Title: Proteome of single-neuron sections from NF200-positive large-diameter mouse dorsal root ganglion neurons (rows 1–419 of 2096)

Individual NF200-positive large-diameter sensory neurons were located in mouse dorsal root ganglion sections, and one section through a single cell body was laser-microdissected for each sample. Each sample holds only part of one neuron, so it was analysed with an ultra-low-input label-free mass spectrometry workflow. Coverage is shallower than for pooled neurons and is weighted towards the most abundant proteins.

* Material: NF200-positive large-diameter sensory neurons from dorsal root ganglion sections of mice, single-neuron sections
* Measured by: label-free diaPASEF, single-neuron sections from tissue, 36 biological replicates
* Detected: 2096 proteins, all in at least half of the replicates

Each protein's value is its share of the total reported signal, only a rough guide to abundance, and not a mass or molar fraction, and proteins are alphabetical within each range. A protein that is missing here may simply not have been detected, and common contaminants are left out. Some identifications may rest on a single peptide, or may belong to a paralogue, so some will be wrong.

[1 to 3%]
symbol,protein
Actb,"Actin, cytoplasmic 1"
Eef1a2,Elongation factor 1-alpha 2
H2ac4/H2ac6/H2ac7/…,Histone H2A type 1-B
Hspa8,Heat shock cognate 71 kDa protein
Nefl,Neurofilament light polypeptide
Rps27a,Ubiquitin-ribosomal protein eS31 fusion protein
Tubb3,Tubulin beta-3 chain

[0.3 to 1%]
gene,protein
Atp5f1a,"ATP synthase F(1) complex subunit alpha, mitochondrial"
Atp5f1b,"ATP synthase F(1) complex catalytic subunit beta, mitochondrial"
Calm1/Calm2/Calm3,Calmodulin-1
Eef1g,Elongation factor 1-gamma
Eef2,Elongation factor 2
Fabp7,"Fatty acid-binding protein, brain"
Gapdh,Glyceraldehyde-3-phosphate dehydrogenase
H2bc18,Histone H2B type 2-B
H3-5/H3c1/H3c2/…,Histone H3.3C
Hnrnpa2b1,Heterogeneous nuclear ribonucleoproteins A2/B1
Hsp90ab1,Heat shock protein HSP 90-beta
Mtco2,Cytochrome c oxidase subunit 2
Nefh,Neurofilament heavy polypeptide
Nefm,Neurofilament medium polypeptide
Pkm,Pyruvate kinase PKM
Rpl10a,Large ribosomal subunit protein uL1
Rpl15,Large ribosomal subunit protein eL15
Rpl23a,Large ribosomal subunit protein uL23
Slc25a4,ADP/ATP translocase 1
Tuba1a,Tubulin alpha-1A chain
Tuba4a,Tubulin alpha-4A chain
Tubb4b,Tubulin beta-4B chain
Uchl1,Ubiquitin carboxyl-terminal hydrolase isozyme L1
Vim,Vimentin

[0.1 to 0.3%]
symbol,name
Aco2,"Aconitate hydratase, mitochondrial"
Afg2a,ATPase family gene 2 protein homolog A
Aldoa,Fructose-bisphosphate aldolase A
Anxa2,Annexin A2
Anxa5,Annexin A5
Atp1a1,Sodium/potassium-transporting ATPase subunit alpha-1
Atp1b1,Sodium/potassium-transporting ATPase subunit beta-1
Atp2a2,Sarcoplasmic/endoplasmic reticulum calcium ATPase 2
Atp5f1c,"ATP synthase F(1) complex subunit gamma, mitochondrial"
Atp5f1d,"ATP synthase F(1) complex subunit delta, mitochondrial"
Atp5if1,"ATPase inhibitor, mitochondrial"
Atp5po,"ATP synthase peripheral stalk subunit OSCP, mitochondrial"
Cct2,T-complex protein 1 subunit beta
Cct3,T-complex protein 1 subunit gamma
Cend1,Cell cycle exit and neuronal differentiation protein 1
Cfl1,Cofilin-1
Ckb,Creatine kinase B-type
Ckmt1,"Creatine kinase U-type, mitochondrial"
Cltc,Clathrin heavy chain 1
Col1a1,Collagen alpha-1(I) chain
Col1a2,Collagen alpha-2(I) chain
Cox4i1,"Cytochrome c oxidase subunit 4 isoform 1, mitochondrial"
Cox5a,"Cytochrome c oxidase subunit 5A, mitochondrial"
Cox5b,"Cytochrome c oxidase subunit 5B, mitochondrial"
Cox6c,Cytochrome c oxidase subunit 6C
Cplx1,Complexin-1
Cs,"Citrate synthase, mitochondrial"
Dars1,"Aspartate--tRNA ligase, cytoplasmic"
Dlat,"Dihydrolipoyllysine-residue acetyltransferase component of pyruvate dehydrogenase complex, mitochondrial"
Dld,"Dihydrolipoyl dehydrogenase, mitochondrial"
Dpysl2,Dihydropyrimidinase-related protein 2
Dpysl3,Dihydropyrimidinase-related protein 3
Dync1h1,Cytoplasmic dynein 1 heavy chain 1
Eef1d,Elongation factor 1-delta
Eif4a2,Eukaryotic initiation factor 4A-II
Eno1,Alpha-enolase
Eno2,Gamma-enolase
Epdr1,Mammalian ependymin-related protein 1
Fkbp3,Peptidyl-prolyl cis-trans isomerase FKBP3
Fxr2,RNA-binding protein FXR2
G3bp2,Ras GTPase-activating protein-binding protein 2
Gcc2,GRIP and coiled-coil domain-containing protein 2
Got2,"Aspartate aminotransferase, mitochondrial"
Gsn,Gelsolin
H4c1,Histone H4
Habp4,Intracellular hyaluronan-binding protein 4
Hadhb,"Trifunctional enzyme subunit beta, mitochondrial"
Hnrnpa1,Heterogeneous nuclear ribonucleoprotein A1
Hnrnpa3,Heterogeneous nuclear ribonucleoprotein A3
Hnrnph1,Heterogeneous nuclear ribonucleoprotein H
Hnrnpk,Heterogeneous nuclear ribonucleoprotein K
Hnrnpu,Heterogeneous nuclear ribonucleoprotein U
Hsp90aa1,Heat shock protein HSP 90-alpha
Hsp90b1,Endoplasmin
Hspa5,Endoplasmic reticulum chaperone BiP
Hspa9,"Stress-70 protein, mitochondrial"
Hspb1,Heat shock protein beta-1
Idh3a,"Isocitrate dehydrogenase [NAD] subunit alpha, mitochondrial"
Immt,MICOS complex subunit Mic60
Jam3,Junctional adhesion molecule C
Ldhb,L-lactate dehydrogenase B chain
Lrrc59,Leucine-rich repeat-containing protein 59
Map1b,Microtubule-associated protein 1B
Mdh1,"Malate dehydrogenase, cytoplasmic"
Mdh2,"Malate dehydrogenase, mitochondrial"
Mif,Macrophage migration inhibitory factor
Mlec,Malectin
Nup85,Nuclear pore complex protein Nup85
Ogdh,2-oxoglutarate dehydrogenase complex component E1
Pcp4,Calmodulin regulator protein PCP4
Pdha1,"Pyruvate dehydrogenase E1 component subunit alpha, somatic form, mitochondrial"
Pdhb,"Pyruvate dehydrogenase E1 component subunit beta, mitochondrial"
Pdia3,Protein disulfide-isomerase A3
Plec,Plectin
Ppia,Peptidyl-prolyl cis-trans isomerase A
Ppib,Peptidyl-prolyl cis-trans isomerase B
Prdx1,Peroxiredoxin-1
Prdx2,Peroxiredoxin-2
Prdx5,"Peroxiredoxin-5, mitochondrial"
Prph,Peripherin
Psma4,Proteasome subunit alpha type-4
Pura,Transcriptional activator protein Pur-alpha
Pvalb,Parvalbumin alpha
Pygb,"Glycogen phosphorylase, brain form"
Rack1,Small ribosomal subunit protein RACK1
Rpl13,Large ribosomal subunit protein eL13
Rpl18,Large ribosomal subunit protein eL18
Rpl19,Large ribosomal subunit protein eL19
Rpl26,Large ribosomal subunit protein uL24
Rpl27,Large ribosomal subunit protein eL27
Rpl27a,Large ribosomal subunit protein uL15
Rpl30,Large ribosomal subunit protein eL30
Rpl31,Large ribosomal subunit protein eL31
Rpl35,Large ribosomal subunit protein uL29
Rpl35a,Large ribosomal subunit protein eL33
Rpl36,Large ribosomal subunit protein eL36
Rpl6,Large ribosomal subunit protein eL6
Rpl7,Large ribosomal subunit protein uL30
Rpl8,Large ribosomal subunit protein uL2
Rplp2,Large ribosomal subunit protein P2
Rps11,Small ribosomal subunit protein uS17
Rps13,Small ribosomal subunit protein uS15
Rps14,Small ribosomal subunit protein uS11
Rps15a,Small ribosomal subunit protein uS8
Rps16,Small ribosomal subunit protein uS9
Rps18,Small ribosomal subunit protein uS13
Rps2,Small ribosomal subunit protein uS5
Rps20,Small ribosomal subunit protein uS10
Rps21,Small ribosomal subunit protein eS21
Rps25,Small ribosomal subunit protein eS25
Rps27l,Small ribosomal subunit protein eS27-like
Rps3,Small ribosomal subunit protein uS3
Rps3a,Small ribosomal subunit protein eS1
Rps4x,Small ribosomal subunit protein eS4
Rps5,Small ribosomal subunit protein uS7
Rps6,Small ribosomal subunit protein eS6
Rps7,Small ribosomal subunit protein eS7
Rps8,Small ribosomal subunit protein eS8
Rps9,Small ribosomal subunit protein uS4
Rpsa,Small ribosomal subunit protein uS2
S100a6,Protein S100-A6
Serpinb6,Serpin B6
Sfpq,"Splicing factor, proline- and glutamine-rich"
Slc25a3,Solute carrier family 25 member 3
Sncg,Gamma-synuclein
Srcin1,SRC kinase signaling inhibitor 1
Srsf3,Serine/arginine-rich splicing factor 3
Stip1,Stress-induced-phosphoprotein 1
Stxbp1,Syntaxin-binding protein 1
Supt5h,Transcription elongation factor SPT5
Tkt,Transketolase
Tppp3,Tubulin polymerization-promoting protein family member 3
Trap1,"Heat shock protein 75 kDa, mitochondrial"
Tubb2a,Tubulin beta-2A chain
Tubb5,Tubulin beta-5 chain
Txn,Thioredoxin
Uqcrc1,"Cytochrome b-c1 complex subunit 1, mitochondrial"
Vcp,Transitional endoplasmic reticulum ATPase
Vdac2,Non-selective voltage-gated ion channel VDAC2
Ywhag,14-3-3 protein gamma

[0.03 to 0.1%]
gene,protein
Abhd12,Lysophosphatidylserine lipase ABHD12
Acaa2,"3-ketoacyl-CoA thiolase, mitochondrial"
Acadl,"Long-chain specific acyl-CoA dehydrogenase, mitochondrial"
Acly,ATP-citrate synthase
Actbl2,Beta-actin-like protein 2
Actr1a,Alpha-centractin
Ahnak,AHNAK nucleoprotein (desmoyokin)
Aldh2,"Aldehyde dehydrogenase, mitochondrial"
Aldoc,Fructose-bisphosphate aldolase C
Anxa6,Annexin A6
Anxa7,Annexin A7
Apoe,Apolipoprotein E
Arf5,ADP-ribosylation factor 5
Arhgdia,Rho GDP-dissociation inhibitor 1
Arl6ip5,PRA1 family protein 3
Arpc3,Actin-related protein 2/3 complex subunit 3
Atp1a2,Sodium/potassium-transporting ATPase subunit alpha-2
Atp5f1e,"ATP synthase F(1) complex subunit epsilon, mitochondrial"
Atp5me,"ATP synthase F(0) complex subunit e, mitochondrial"
Atp5mf,"ATP synthase F(0) complex subunit f, mitochondrial"
Atp5pb,"ATP synthase peripheral stalk subunit b, mitochondrial"
Atp5pd,"ATP synthase peripheral stalk subunit d, mitochondrial"
Atp5pf,"ATP synthase peripheral stalk subunit F6, mitochondrial"
Atp6v1a,V-type proton ATPase catalytic subunit A
Atp6v1b2,"V-type proton ATPase subunit B, brain isoform"
Auh,"Methylglutaconyl-CoA hydratase, mitochondrial"
Avil,Advillin
Btf3l4,Transcription factor BTF3 homolog 4
Ca3,Carbonic anhydrase 3
Calr,Calreticulin
Canx,Calnexin
Capn2,Calpain-2 catalytic subunit
Caprin1,Caprin-1
Cat,Catalase
Cct4,T-complex protein 1 subunit delta
Cct6a,T-complex protein 1 subunit zeta
Cct7,T-complex protein 1 subunit eta
Cct8,T-complex protein 1 subunit theta
Chd9,Chromodomain-helicase-DNA-binding protein 9
Col28a1,Collagen alpha-1(XXVIII) chain
Copb2,Coatomer subunit beta'
Cox6b1,Cytochrome c oxidase subunit 6B1
Csde1,Cold shock domain-containing protein E1
Ctsb,Cathepsin B
Ctsd,Cathepsin D
Cyb5r3,NADH-cytochrome b5 reductase 3
Cyc1,"Cytochrome c1, heme protein, mitochondrial"
Cycs,"Cytochrome c, somatic"
Dbi,Acyl-CoA-binding protein
Dbn1,Drebrin
Dctn2,Dynactin subunit 2
Ddah1,"N(G),N(G)-dimethylarginine dimethylaminohydrolase 1"
Ddost,Dolichyl-diphosphooligosaccharide--protein glycosyltransferase 48 kDa subunit
Ddx39b,Spliceosome RNA helicase Ddx39b
Ddx3x,ATP-dependent RNA helicase DDX3X
Dlst,"Dihydrolipoyllysine-residue succinyltransferase component of 2-oxoglutarate dehydrogenase complex, mitochondrial"
Dnm1,Dynamin-1
Dnm1l,Dynamin-1-like protein
Dsp,Desmoplakin
Dync1i1,Cytoplasmic dynein 1 intermediate chain 1
Dync1li1,Cytoplasmic dynein 1 light intermediate chain 1
Eef1b,Elongation factor 1-beta
Eif3e,Eukaryotic translation initiation factor 3 subunit E
Eif4h,Eukaryotic translation initiation factor 4H
Elavl2,ELAV-like protein 2
Elavl4,ELAV-like protein 4
Eprs1,Bifunctional glutamate/proline--tRNA ligase
Erp44,Endoplasmic reticulum resident protein 44
Etfa,"Electron transfer flavoprotein subunit alpha, mitochondrial"
Etfb,Electron transfer flavoprotein subunit beta
Fabp3,"Fatty acid-binding protein, heart"
Fabp5,Fatty acid-binding protein 5
Farsb,Phenylalanine--tRNA ligase beta subunit
Fasn,Fatty acid synthase
Fbxo2,F-box only protein 2
Fkbp1a,Peptidyl-prolyl cis-trans isomerase FKBP1A
Fkbp2,Peptidyl-prolyl cis-trans isomerase FKBP2
Fkbp4,Peptidyl-prolyl cis-trans isomerase FKBP4
Fubp1,Far upstream element-binding protein 1
Fus,RNA-binding protein FUS
Ganab,Neutral alpha-glucosidase AB
Garem2,GRB2-associated and regulator of MAPK protein 2
Gars1,Glycine--tRNA ligase
Gatd3,"Glutamine amidotransferase-like class 1 domain-containing protein 3, mitochondrial"
Gdi1,Rab GDP dissociation inhibitor alpha
Glg1,Golgi apparatus protein 1
Glo1,Lactoylglutathione lyase
Gls,"Glutaminase kidney isoform, mitochondrial"
Glud1,"Glutamate dehydrogenase 1, mitochondrial"
Glul,Glutamine synthetase
Gnb1,Guanine nucleotide-binding protein G(I)/G(S)/G(T) subunit beta-1
Got1,"Aspartate aminotransferase, cytoplasmic"
Gpi,Glucose-6-phosphate isomerase
H1-0,Histone H1.0
H1-4,Histone H1.4
Hadha,"Trifunctional enzyme subunit alpha, mitochondrial"
Hdlbp,Vigilin
Hint2,Adenosine 5'-monophosphoramidase HINT2
Hk1,Hexokinase-1
Hmgcs1,"Hydroxymethylglutaryl-CoA synthase, cytoplasmic"
Hnrnpl,Heterogeneous nuclear ribonucleoprotein L
Hnrnpm,Heterogeneous nuclear ribonucleoprotein M
Hspa4,Heat shock 70 kDa protein 4
Hspd1,"60 kDa heat shock protein, mitochondrial"
Hspe1,"10 kDa heat shock protein, mitochondrial"
Iars1,"Isoleucine--tRNA ligase, cytoplasmic"
Idh1,Isocitrate dehydrogenase [NADP] cytoplasmic
Idh3b,Isocitrate dehydrogenase
Il1r1,Interleukin-1 receptor type 1
Kif21a,Kinesin-like protein KIF21A
Lamc1,Laminin subunit gamma-1
Lars1,"Leucine--tRNA ligase, cytoplasmic"
Lasp1,LIM and SH3 domain protein 1
Ldha,L-lactate dehydrogenase A chain
Lgals1,Galectin-1
Lman1,Protein ERGIC-53
Lmna,Prelamin-A/C
Lrpap1,Alpha-2-macroglobulin receptor-associated protein
Lyz1,Lysozyme C-1
M6pr,Cation-dependent mannose-6-phosphate receptor
Map1a,Microtubule-associated protein 1A
Mapk1,Mitogen-activated protein kinase 1
Mapk3,Mitogen-activated protein kinase 3
Mapre2,Microtubule-associated protein RP/EB family member 2
Mapre3,Microtubule-associated protein RP/EB family member 3
Mars1,"Methionine--tRNA ligase, cytoplasmic"
Matr3,Matrin-3
Mbnl1,Muscleblind-like protein 1
Me1,NADP-dependent malic enzyme
Morc2a,ATPase MORC2A
Msn,Moesin
Myef2,Myelin expression factor 2
Myh9,Myosin-9
Myl6,Myosin light polypeptide 6
Naca,"Nascent polypeptide-associated complex subunit alpha, muscle-specific form"
Nacad,NAC-alpha domain-containing protein 1
Ncl,Nucleolin
Ndufa4,Cytochrome c oxidase subunit NDUFA4
Ndufs1,"NADH-ubiquinone oxidoreductase 75 kDa subunit, mitochondrial"
Ndufv2,"NADH dehydrogenase [ubiquinone] flavoprotein 2, mitochondrial"
Nipsnap1,Protein NipSnap homolog 1
Nme2,Nucleoside diphosphate kinase B
Nmt1,Glycylpeptide N-tetradecanoyltransferase 1
Npm1,Nucleophosmin
Nsf,Vesicle-fusing ATPase
Nucb1,Nucleobindin-1
Pa2g4,Proliferation-associated protein 2G4
Pabpc1,Polyadenylate-binding protein 1
Park7,Parkinson disease protein 7 homolog
Pcbp3,Poly(rC)-binding protein 3
Pdia6,Protein disulfide-isomerase A6
Pebp1,Phosphatidylethanolamine-binding protein 1
Pfkp,"ATP-dependent 6-phosphofructokinase, platelet type"
Pfn1,Profilin-1
Pfn2,Profilin-2
Pgk1,Phosphoglycerate kinase 1
Phb1,Prohibitin 1
Polr2a,DNA-directed RNA polymerase II subunit RPB1
Ppa1,Inorganic pyrophosphatase
Ppp2ca,Serine/threonine-protein phosphatase 2A catalytic subunit alpha isoform
Prdx3,"Thioredoxin-dependent peroxide reductase, mitochondrial"
Prdx4,Peroxiredoxin-4
Prdx6,Peroxiredoxin-6
Psap,Prosaposin
Psma1,Proteasome subunit alpha type-1
Psma3,Proteasome subunit alpha type-3
Psma5,Proteasome subunit alpha type-5
Psmb1,Proteasome subunit beta type-1
Psmb6,Proteasome subunit beta type-6
Psmb7,Proteasome subunit beta type-7
Psmd11,26S proteasome non-ATPase regulatory subunit 11
Psmd13,26S proteasome non-ATPase regulatory subunit 13
Ptges3,Prostaglandin E synthase 3
Rab11b,Ras-related protein Rab-11B
Rab14,Ras-related protein Rab-14
Rab1a,Ras-related protein Rab-1A
Rab5b,Ras-related protein Rab-5B
Rac1,Ras-related C3 botulinum toxin substrate 1
Rad23b,UV excision repair protein RAD23 homolog B
Ran,GTP-binding nuclear protein Ran
Rars1,"Arginine--tRNA ligase, cytoplasmic"
Rbm3,RNA-binding protein 3
Rbmx,"RNA-binding motif protein, X chromosome"
Rpl11,Large ribosomal subunit protein uL5
Rpl12,Large ribosomal subunit protein uL11
Rpl13a,Large ribosomal subunit protein uL13
Rpl14,Large ribosomal subunit protein eL14
Rpl17,Large ribosomal subunit protein uL22
Rpl21,Large ribosomal subunit protein eL21
Rpl22,Large ribosomal subunit protein eL22
Rpl23,Large ribosomal subunit protein uL14
Rpl24,Large ribosomal subunit protein eL24
Rpl28,Large ribosomal subunit protein eL28
Rpl29,Large ribosomal subunit protein eL29
Rpl3,Large ribosomal subunit protein uL3
Rpl34,Large ribosomal subunit protein eL34
Rpl36a,Large ribosomal subunit protein eL42
Rpl4,Large ribosomal subunit protein uL4
Rpl5,Large ribosomal subunit protein uL18
Rpl7a,Large ribosomal subunit protein eL8
Rplp0,Large ribosomal subunit protein uL10
Rpn1,Dolichyl-diphosphooligosaccharide--protein glycosyltransferase subunit 1
Rps10,Small ribosomal subunit protein eS10
Rps12,Small ribosomal subunit protein eS12
Rps15,Small ribosomal subunit protein uS19
Rps19,Small ribosomal subunit protein eS19
Rps23,Small ribosomal subunit protein uS12
Rps26,Small ribosomal subunit protein eS26
Rps28,Small ribosomal subunit protein eS28
Rtn4,Reticulon-4
Rufy3,Protein RUFY3
Sdha,"Succinate dehydrogenase [ubiquinone] flavoprotein subunit, mitochondrial"
Sfxn3,Sideroflexin-3
Sh3bgrl3,SH3 domain-binding glutamic acid-rich-like protein 3
Skp1,S-phase kinase-associated protein 1
Slc25a5,ADP/ATP translocase 2
Snd1,Staphylococcal nuclease domain-containing protein 1
Sod1,Superoxide dismutase [Cu-Zn]
Sptan1,"Spectrin alpha chain, non-erythrocytic 1"
Sptbn1,"Spectrin beta chain, non-erythrocytic 1"
Srsf1,Serine/arginine-rich splicing factor 1
Srsf2,Serine/arginine-rich splicing factor 2
Srsf6,Serine/arginine-rich splicing factor 6
Srsf7,Serine/arginine-rich splicing factor 7
Stmn1,Stathmin
Syncrip,Heterogeneous nuclear ribonucleoprotein Q
Tagln3,Transgelin-3
Tcp1,T-complex protein 1 subunit alpha
Tmed9,Transmembrane emp24 domain-containing protein 9
Tmx2,Thioredoxin-related transmembrane protein 2
Tmx3,Protein disulfide-isomerase TMX3
Tollip,Toll-interacting protein
Tpi1,Triosephosphate isomerase
Tpm1,Tropomyosin alpha-1 chain
Tpp2,Tripeptidyl-peptidase 2
Tufm,"Elongation factor Tu, mitochondrial"
Uba1,Ubiquitin-like modifier-activating enzyme 1
Uqcrc2,"Cytochrome b-c1 complex subunit 2, mitochondrial"
Uqcrfs1,"Cytochrome b-c1 complex subunit Rieske, mitochondrial"
Uqcrh,"Cytochrome b-c1 complex subunit 6, mitochondrial"
Usp5,Ubiquitin carboxyl-terminal hydrolase 5
Vapb,Vesicle-associated membrane protein-associated protein B
Vars1,Valine--tRNA ligase
Vdac1,Non-selective voltage-gated ion channel VDAC1
Ywhab,14-3-3 protein beta/alpha
Ywhae,14-3-3 protein epsilon
Ywhah,14-3-3 protein eta
Ywhaz,14-3-3 protein zeta/delta

Neurofilament light, medium and heavy chains, beta-III tubulin, gamma-synuclein and peripherin are among the top proteins, which marks the material as sensory neurons. Histones also rank high, as expected when a cell section includes the nucleus. Fabp7, a satellite glia marker, points to some glial material adhering to each cell. The 36 samples are individual neuron sections that probably come from far fewer mice, so they should not be read as 36 independent animals.